== Clec11a (C-type lectin domain family 11 member A) in Mus musculus [O88200] ==

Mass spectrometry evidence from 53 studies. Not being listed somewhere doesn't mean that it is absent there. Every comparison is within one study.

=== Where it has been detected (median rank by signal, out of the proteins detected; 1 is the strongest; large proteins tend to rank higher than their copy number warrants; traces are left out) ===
ascites  no. 300 of 1500 (2 studies)
blood serum  no. 290 of 840 (3 studies, 240 to 300)
blood plasma  no. 300 of 760 (13 studies, middle half 230 to 340)
cornea  no. 380 of 1000 (2 studies, 360 to 400)
cornea (Mus musculus with Homo sapiens)  no. 430 of 830 (1 study)
bronchoalveolar lavage fluid  no. 540 of 1100 (1 study)
aorta  no. 1200 of 4400 (3 studies, 1000 to 1900)
blood myeloid cells  no. 1900 of 6000 (1 study)
primary myoblasts  no. 2400 of 6000 (1 study)
tendon  no. 1500 of 2300 (1 study)
thoracic aorta  no. 2800 of 7900 (1 study)
lung  no. 3100 of 7100 (4 studies, 2300 to 5000)
liver-recruited macrophages  no. 2900 of 4600 (1 study)
skin  no. 3400 of 5400 (2 studies, 920 to 5800)
hepatoma cells  no. 5200 of 8600 (1 study)

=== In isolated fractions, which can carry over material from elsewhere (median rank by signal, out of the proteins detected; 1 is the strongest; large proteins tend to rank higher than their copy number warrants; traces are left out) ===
tail tendon, soluble fraction  no. 280 of 2600 (1 study)
cultured cancer cell lines, extracellular vesicles  no. 260 of 1400 (1 study)
blood serum, depleted of abundant proteins  no. 350 of 1700 (2 studies, 140 to 560)
B16-F1 cells, extracellular vesicles  no. 380 of 1500 (1 study)
lung, nuclear extract  no. 2100 of 7400 (1 study)

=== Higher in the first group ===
day 17 vs day 15 — amniotic fluid of mouse fetuses — 2.4× (n=3)
day 17 vs day 11 — amniotic fluid of mouse fetuses — 15× (n=3)
high-fat diet vs normal chow diet — aorta arch of adult male Ldlr-/- mice — 2.7× (n=5)
high-fat diet vs regular chow diet, 6 months — aorta of Ldlr-deficient mice — 5.3× (n=4)
Stab2 knockout vs Stab2 wild type, both on ApoE knockout background — blood plasma of ApoE knockout mice — 2× (n=5)
Slc6a6 (TauT) knockout vs wild type — Lin-negative leukemia stem cells sorted from spleens of leukemic mice — 2× (n=5)
hepatocyte Tsc1 knockout with RagA GTP vs wild type — livers of adult female mice after 24 h fasting — 1.3× (n=4)
cerulein-induced acute pancreatitis vs sham — pancreas of mice — quantified only in AP (n=6)
zileuton vs vehicle gel, both with imiquimod — back skin of adult mice — 1.6× (n=6)
smooth muscle-specific LRP1 knockout vs wild type — superior mesenteric artery of 14-week-old mice — quantified only in LRP1 knockout (n=4)

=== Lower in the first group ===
5 days after Trypanosoma brucei brucei infection vs before infection, in control Black mice — blood plasma of C57BL/6 (Black) mice — 3.4× (n=4)
5 days after Trypanosoma brucei brucei infection vs before infection, in haptoglobin-knockout mice — blood plasma of haptoglobin-knockout mice — 2.1× (n=4)
12 days after Trypanosoma brucei brucei infection vs before infection, in control Black mice — blood plasma of C57BL/6 (Black) mice — 2.6× (n=3)
12 days after Trypanosoma brucei brucei infection vs before infection, in haptoglobin-knockout mice — blood plasma of haptoglobin-knockout mice — 3.5× (n=3)
H. pylori gavage (4 weeks) vs water gavage — serum of mice — 2.3× (n=6)
14-week-old vs 4-week-old females — paw skin (dermis and epidermis) of C57BL/6J mice — 3.1× (n=4)
imiquimod with vehicle gel vs vehicle gel only — back skin of adult mice — 1.5× (n=6)
cold (5 °C) vs thermoneutral (30 °C), 3 weeks — subcutaneous white adipose tissue of male C57BL/6J mice — 1.8× (n=5)

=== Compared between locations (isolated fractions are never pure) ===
kidney vs liver, ZT4 — Mus musculus nuclear extract — 3.3× higher (n=3)
lung vs liver, ZT7 — Mus musculus nuclear extract — 8.1× higher (n=3)
lung vs liver, ZT10 — Mus musculus nuclear extract — 3.7× higher (n=3)

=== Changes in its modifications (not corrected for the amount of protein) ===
T108 O-GalNAc glycosylation (O88200): Galnt3 knockout vs wild type — submandibular gland of six-month-old male mice — 2.5× higher (n=2)